## Homo sapiens PER2 (Period circadian protein homolog 2)

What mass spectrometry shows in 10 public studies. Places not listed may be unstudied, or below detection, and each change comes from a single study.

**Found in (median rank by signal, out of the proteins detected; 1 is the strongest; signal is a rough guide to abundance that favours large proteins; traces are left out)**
1321N1 cells — no. 3700 of 11000 (1 study)
gastric cancer cell lines — no. 3600 of 7500 (1 study)
A549 cells — no. 4300 of 7500 (2 studies, 2400 to 6200)
Huh7 cells — no. 6200 of 11000 (1 study)
HCT116 cells — no. 6600 of 11000 (1 study)

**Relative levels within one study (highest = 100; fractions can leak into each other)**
LCC2 cells 100, HCC1569 cells 84, MCF7 cells 80, HCC70 cells 80, down to BT-549 cells 42
HCC1419 cells 100, MCF7 cells 63, T47D cells 51, CAL-51 cells 46, down to HCC1143 cells 30

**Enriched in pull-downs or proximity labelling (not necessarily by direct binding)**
RIME pull-downs from human 42D enzalutamide-resistant prostate cancer cells | ARNTL pull-down vs IgG, enzalutamide-resistant 42D cells | quantified only in ARNTL 42D (n=4)
RIME pull-downs from human LNCaP prostate cancer cells | ARNTL pull-down vs IgG, cells in FBS | quantified only in ARNTL FBS (n=4)
RIME pull-downs from human LNCaP prostate cancer cells | ARNTL pull-down vs IgG, cells treated with enzalutamide for 48 h | quantified only in ARNTL enzalutamide (n=4)
anti-V5 pull-downs from human OVCAR5 ovarian cancer cells | V5-CT45 pull-down vs V5 alone | quantified only in OVCAR5 V5-CT45 (n=3)

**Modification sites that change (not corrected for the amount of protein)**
S77 phosphorylation (O15055): human HaCaT cells | 10% serum (10 min) vs untreated | 15× lower (n=4)
S977 phosphorylation (O15055): human MIA PaCa-2 pancreatic cancer cells | MRTX1257 (24 h) vs DMSO | 1.5× lower (n=4)
S977 phosphorylation (O15055): human OVCAR5 ovarian cancer cells | cisplatin for 24 h vs untreated, V5-CT45 cells | 2.7× lower (n=4)
S977 phosphorylation (O15055): human PANC-1 pancreatic carcinoma cells | vvDD-IL2 vaccinia virus infection vs mock | 1.8× lower (n=4)